== Pen (Importin subunit alpha), Drosophila melanogaster ==

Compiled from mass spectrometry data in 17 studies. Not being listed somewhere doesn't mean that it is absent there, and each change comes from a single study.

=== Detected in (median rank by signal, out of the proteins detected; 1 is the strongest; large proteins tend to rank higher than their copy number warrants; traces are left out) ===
- preblastoderm embryo extract — #31 of 2500 (1 study)
- embryo — #71 of 1600 (1 study)
- S2R+ cells — #400 of 4200 (1 study)
- whole body — #470 of 3100 (1 study)
- S2 cells — #330 of 1400 (1 study)
- S2 cells (Drosophila melanogaster with Cricket paralysis virus) — #400 of 1400 (1 study)
- prepupa — #2100 of 6900 (1 study)
- testis — #2600 of 5700 (1 study)
- larva — #2700 of 5100 (2 studies, 2400 to 3000)

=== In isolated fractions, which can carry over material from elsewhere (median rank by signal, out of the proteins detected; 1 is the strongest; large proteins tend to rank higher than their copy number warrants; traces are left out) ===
- embryo, nucleus — #77 of 3600 (1 study)
- L2-4 cells, soluble nuclear extract — #210 of 3800 (1 study)
- L2-4 cells, chromatin — #250 of 3400 (1 study)
- L2-4 cells, membranes — #280 of 3900 (1 study)
- L2-4 cells, final pellet — #280 of 3300 (1 study)
- S2 cells, lipid droplets — #330 of 4100 (1 study)
- L2-4 cells, cytoplasm — #310 of 3300 (1 study)
- Kc167 cells, nucleus — #360 of 3600 (1 study)
- embryo, nuclear matrix — #270 of 1300 (1 study)

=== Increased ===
- P. entomophila infection (16 h) vs uninfected [dissected guts of adult male Drosophila melanogaster]: quantified only in male 16 h infected (n=5)
- 0 h RPF vs -4 h RPF [midguts of w1118 Drosophila melanogaster animals]: 1.8x (n=4)
- +2 h RPF vs 0 h RPF [midguts of w1118 Drosophila melanogaster animals]: 1.6x (n=4)

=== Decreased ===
- heterozygous dilp1 mutation vs mtDNA mutator alone [whole third instar Drosophila melanogaster larvae]: 2.1x (n=4)
- heterozygous tim14 mutation vs mtDNA mutator alone [whole third instar Drosophila melanogaster larvae]: 1.9x (n=4)

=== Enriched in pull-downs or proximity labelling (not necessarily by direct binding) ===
- UV crosslinked vs non-crosslinked [oligo-dT polyA+ RNA pull-downs from Drosophila S2 cells]: 3.9x (n=3)
- hangover-FLAG anti-FLAG IP vs untagged control anti-FLAG IP [nuclear extracts of Drosophila S2 cells]: 33x (n=3)
- hangover-GFP anti-GFP IP vs untagged control anti-GFP IP [nuclear extracts of Drosophila S2 cells]: 45x (n=3)